Homo sapiens EPB42 Protein 4.2

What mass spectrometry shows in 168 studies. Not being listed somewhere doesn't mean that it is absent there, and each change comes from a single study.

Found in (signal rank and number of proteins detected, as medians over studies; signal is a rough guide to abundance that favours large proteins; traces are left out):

  infected red blood cells (Plasmodium falciparum with Homo sapiens) [rank 10 of 1900 (1 study)]
  bone marrow reticulocytes [rank 40 of 1700 (1 study)]
  red blood cells [rank 25 of 490 (9 studies, middle half 23 to 29)]
  reticulocytes [rank 41 of 1200 (1 study)]
  intervertebral disc [rank 58 of 1400 (1 study)]
  blood [rank 57 of 950 (3 studies, 8 to 390)]
  temporal artery [rank 120 of 4200 (1 study)]
  intervertebral disc (Homo sapiens with Mycobacterium tuberculosis) [rank 85 of 1400 (1 study)]
  occipital artery [rank 190 of 4200 (1 study)]
  cerebral thrombus [rank 69 of 530 (1 study)]
  mural thrombus [rank 140 of 1700 (1 study)]
  thrombus [rank 150 of 1800 (2 studies, 54 to 240)]
  thoracic aorta [rank 320 of 6800 (1 study)]
  skull bone marrow [rank 310 of 4300 (1 study)]
  lymph node perfusate [rank 230 of 1500 (1 study)]
  surgical drain fluid [rank 280 of 1700 (1 study)]
  skull [rank 450 of 4200 (2 studies, 410 to 500)]
  vertebra bone marrow [rank 540 of 5400 (1 study)]
  pleura [rank 540 of 5500 (1 study)]
  drain fluid [rank 290 of 1500 (1 study)]
  pelvis bone marrow [rank 570 of 5500 (1 study)]
  peritoneum [rank 140 of 320 (1 study)]
  intestine [rank 410 of 2600 (1 study)]
  sonicate fluid [rank 370 of 1900 (2 studies, 180 to 560)]
  jaw bone [rank 120 of 190 (1 study)]
  pelvis [rank 670 of 5400 (1 study)]
  anterior lens capsule [rank 780 of 5500 (1 study)]
  subcutaneous adipose tissue [rank 670 of 3900 (3 studies, 410 to 680)]
  vertebra [rank 840 of 5700 (1 study)]
  adrenal medulla [rank 590 of 2400 (1 study)]
  sural nerve [rank 400 of 920 (1 study)]
  meninges [rank 690 of 2800 (2 studies, 640 to 740)]
  peripheral nerve [rank 300 of 450 (1 study)]
  lung [rank 810 of 3200 (8 studies, middle half 700 to 1500)]
  leukocytes [rank 430 of 880 (1 study)]
  craniopharyngioma [rank 920 of 3600 (1 study)]
  bile [rank 700 of 2000 (2 studies, 560 to 830)]
  blood plasma [rank 450 of 710 (2 studies, 380 to 530)]
  breast [rank 1200 of 5000 (2 studies, 620 to 1800)]
  decidua [rank 770 of 1900 (1 study)]
  synovial membrane [rank 1500 of 7000 (1 study)]
  carotid atherosclerotic plaque [rank 1200 of 4400 (1 study)]
  adrenal gland [rank 1500 of 6300 (3 studies, 1200 to 1600)]
  infrarenal aorta [rank 930 of 2300 (1 study)]
  chorionic villi [rank 790 of 1500 (1 study)]
  glioblastoma [rank 1300 of 4300 (2 studies, 1000 to 1600)]
  visceral adipose tissue [rank 1000 of 2300 (1 study)]
  gingival crevicular fluid (Homo sapiens with microbial community) [rank 1100 of 2500 (1 study)]
  medulloblastoma tumor [rank 2000 of 8300 (1 study)]
  brain [rank 1700 of 5700 (2 studies, 1300 to 2100)]
  soleus muscle [rank 1400 of 3600 (1 study)]
  bronchoalveolar lavage fluid [rank 1600 of 4600 (1 study)]
  skeletal muscle [rank 1200 of 2700 (6 studies, 590 to 2100)]
  bone marrow plasma cells [rank 1800 of 5900 (1 study)]
  gingiva [rank 940 of 1400 (1 study)]
  skin [rank 1500 of 3400 (7 studies, 430 to 3200)]
  placental villi [rank 1400 of 3200 (1 study)]
  metastatic pancreatic ductal adenocarcinoma tumor [rank 2100 of 7000 (1 study)]
  melanoma [rank 2100 of 6100 (2 studies, 2000 to 2200)]
  lung tumor [rank 2100 of 5700 (4 studies, 1600 to 2500)]
  olfactory mucosa [rank 1600 of 3300 (1 study)]
  spleen [rank 1600 of 3200 (1 study)]
  imBMEP-A cells [rank 1600 of 3500 (1 study)]
  thyroid gland [rank 1800 of 4100 (2 studies, 1600 to 2000)]
  epithelium overlying fibroblastic foci [rank 1400 of 2500 (1 study)]
  granulosa cells [rank 2200 of 5700 (1 study)]
  myocardium [rank 1600 of 2800 (1 study)]
  peripheral blood AML blasts [rank 2200 of 5500 (1 study)]
  placental villi (Homo sapiens with Zika virus) [rank 1700 of 3200 (1 study)]
  thyroid [rank 1400 of 2200 (1 study)]
  head and neck squamous cell carcinoma tumor [rank 2900 of 9200 (1 study)]
  neutrophils [rank 2200 of 5000 (1 study)]
  left ventricle myocardium [rank 1700 of 2800 (1 study)]
  medulloblastoma [rank 2900 of 7700 (2 studies, 2000 to 3900)]
  liver metastasis [rank 2900 of 7000 (1 study)]
  ovarian tumor [rank 3300 of 8900 (1 study)]
  liver [rank 2400 of 4900 (13 studies, middle half 1600 to 2900)]
  left atrium [rank 2600 of 5300 (1 study)]
  colon [rank 2500 of 4600 (4 studies, 1500 to 2800)]
  colon submucosa/wall [rank 2000 of 3000 (1 study)]
  cerebellum [rank 2300 of 3700 (2 studies, 2000 to 2500)]
  Burkitt lymphoma tumor [rank 2600 of 4900 (1 study)]
  right atrial appendage [rank 2300 of 3900 (1 study)]
  high-grade glioma [rank 2600 of 4600 (1 study)]
  urinary bladder [rank 2600 of 4600 (1 study)]
  pancreatic tumor [rank 3500 of 8200 (2 studies, 3200 to 3700)]
  kidney tubulointerstitium [rank 3200 of 6800 (1 study)]
  aortic valve [rank 2400 of 3800 (1 study)]
  left ventricle [rank 3000 of 5600 (2 studies)]
  rectal cancer [rank 2500 of 4000 (1 study)]
  AML cells [rank 3200 of 6000 (1 study)]
  brainstem [rank 2600 of 4000 (1 study)]
  white matter [rank 3500 of 6900 (1 study)]
  peripheral blood leukemia cells [rank 3200 of 5600 (2 studies, 3100 to 3200)]
  bile duct [rank 2900 of 4600 (1 study)]
  colon mucosa [rank 2900 of 4600 (2 studies, 2500 to 3300)]
  right atrium [rank 3200 of 5300 (1 study)]
  tonsil [rank 3200 of 5000 (1 study)]
  esophagus [rank 3500 of 5900 (2 studies, 3000 to 4100)]
  cerebral cortex [rank 3700 of 6200 (2 studies, 3300 to 4200)]
  colorectal tumor [rank 5100 of 10000 (1 study)]
  testis [rank 4000 of 5700 (1 study)]
  prefrontal cortex [rank 5400 of 8500 (1 study)]

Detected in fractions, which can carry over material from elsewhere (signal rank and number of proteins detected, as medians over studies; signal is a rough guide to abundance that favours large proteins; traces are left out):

  red blood cells, membranes [rank 10 of 770 (2 studies, 5 to 14)]
  red blood cells, membrane vesicles [rank 14 of 410 (1 study)]
  adipocytes, extracellular vesicles [rank 47 of 920 (1 study)]
  stromal vascular fraction, extracellular vesicles [rank 32 of 390 (1 study)]
  breast adipose tissue, extracellular vesicles [rank 100 of 2300 (1 study)]
  cerebral cortex, microvessels [rank 260 of 6100 (1 study)]
  hemodialysis filter membrane eluate, eluate [rank 110 of 1000 (1 study)]
  blood plasma, extracellular vesicles [rank 150 of 830 (5 studies, 110 to 330)]
  bone marrow, extracellular vesicles [rank 180 of 950 (1 study)]
  metastatic melanoma tissue, extracellular vesicles [rank 480 of 6000 (1 study)]
  prefrontal cortex, large extracellular vesicles [rank 220 of 1100 (1 study)]
  carotid atherosclerotic plaque, extracellular vesicles [rank 240 of 900 (1 study)]
  skeletal muscle, mitochondria-enriched fraction [rank 320 of 1100 (1 study)]
  ascites, extracellular vesicles [rank 400 of 1500 (1 study)]
  white matter, extracellular vesicles [rank 730 of 3500 (1 study)]
  liver, microsomes [rank 880 of 3800 (1 study)]
  neuroblastoma xenograft, plasma membrane [rank 1200 of 4300 (1 study)]
  angular gyrus, sarkosyl-insoluble fraction [rank 2200 of 7500 (1 study)]

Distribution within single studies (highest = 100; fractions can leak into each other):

  skull 100, pelvis 57, vertebra 47
  stromal vascular fraction 100, white adipose tissue 66, adipocytes 3
  fractions of blood plasma: extracellular vesicles 100
  red blood cells 100, reticulocytes 63, bone marrow reticulocytes 45

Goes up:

  7 days storage vs immediate processing, citrate tube — large extracellular vesicles isolated from blood plasma of healthy adults — 8-fold (n=3)
  0.1% blood spike-in vs no blood — cerebrospinal fluid from human donors — 5.5-fold (n=4)
  1% blood spike-in vs no blood — cerebrospinal fluid from human donors — 190-fold (n=4)
  late basophilic stage vs proerythroblast/early basophilic stage — FACS-sorted erythroid cells from in vitro differentiation of human CD34+ hematopoietic stem and progenitor cells — 3.4-fold (n=4)
  polychromatophilic stage vs late basophilic stage — FACS-sorted erythroid cells from in vitro differentiation of human CD34+ hematopoietic stem and progenitor cells — 3.2-fold (n=4)
  orthochromatic stage vs polychromatophilic stage — FACS-sorted erythroid cells from in vitro differentiation of human CD34+ hematopoietic stem and progenitor cells — 2.3-fold (n=4)
  day 11 vs day 7 of culture — human hematopoietic stem cells cultured ex vivo — 190-fold (n=4)
  day 7 vs day 0 of differentiation — human imBMEP-A immortalized bone marrow erythroid progenitor cells — 11-fold (n=8)
  aneurysm tissue without thrombus vs control aorta — infrarenal abdominal aorta tissue from human adults — 6.7-fold (n=5)
  erythrocytes vs circulating reticulocytes — human erythrocytes isolated from peripheral blood vs human circulating reticulocytes isolated from peripheral blood — 1.7-fold (n=4)
  2 days after wounding vs 1 day after wounding — full-thickness skin biopsies from leg wounds of healthy older adults — 3.4-fold (n=14)
  7 days after wounding vs 1 day after wounding — full-thickness skin biopsies from leg wounds of healthy older adults — 2.1-fold (n=14)
  periprosthetic joint infection vs non-infectious arthroplasty failure — sonicate fluid from arthroplasty components removed at revision surgery from people — 2.2-fold (n=24)
  reconditioning with whole blood vs decellularized — tissue-engineered human veins — 5.3-fold (n=15)

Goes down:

  adrenocortical tumour vs normal adrenal tissue — adrenal gland tissue from children — 3.7-fold (n=32)
  triple-negative breast tumor vs matched adjacent non-tumor tissue — surgically resected breast tissue from patients with triple-negative breast cancer — 10-fold (n=9)
  colon tumour vs non-tumour mucosa — extracellular vesicles isolated from the interstitium of human colon tissue — 3.6-fold (n=10)
  hepatocellular carcinoma tumor vs adjacent non-tumor tissue — liver tissue from patients with hepatocellular carcinoma — 2.6-fold (n=124)
  hepatocellular carcinoma tumor vs matched adjacent non-tumor tissue — liver tissue of hepatocellular carcinoma patients — 2.8-fold (n=8)
  lung adenocarcinoma vs matched adjacent normal lung — surgically resected lung tissue from lung adenocarcinoma patients — 2.8-fold (n=22)
  lung tumor vs normal tumor-adjacent tissue — lung tissue of non-small cell lung cancer patients — 4.5-fold (n=25)
  lesional vs normally looking skin of psoriasis patients — skin biopsies of human volunteers and psoriasis patients — 1.9-fold (n=5)

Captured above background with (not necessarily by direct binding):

  nanoparticle set A enrichment vs no nanoparticles — human cerebrospinal fluid peptides in the flow-through of mixed-mode anion exchange glycopeptide enrichment — 6.9-fold (n=2)

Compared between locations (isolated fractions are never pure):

  primary adipocytes vs stromal vascular fraction — Homo sapiens — 34-fold lower (n=7)
  isolated cerebral vessels vs bulk cortical tissue — cortical brain tissue of healthy adult humans — 11-fold higher (n=4)
  fibroblastic foci vs IPF alveoli — laser-capture microdissected formalin-fixed lung tissue from humans — quantified only in IPF alveoli (n=12)
  red blood cells vs dermal interstitial fluid — Homo sapiens — 29-fold higher (n=5)
  skull vs pelvis — Homo sapiens — 1.7-fold higher (n=15)
  skull vs vertebra — Homo sapiens — 2.1-fold higher (n=15)
  visceral vs subcutaneous adipose tissue — Homo sapiens — 4.4-fold lower (n=32)

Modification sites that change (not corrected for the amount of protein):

  S690 phosphorylation (P16452): orthochromatic stage vs polychromatophilic stage — FACS-sorted erythroid cells from in vitro differentiation of human CD34+ hematopoietic stem and progenitor cells — 5.1-fold higher (n=4)
  T230 phosphorylation (P16452): orthochromatic stage vs polychromatophilic stage — FACS-sorted erythroid cells from in vitro differentiation of human CD34+ hematopoietic stem and progenitor cells — 2.5-fold higher (n=4)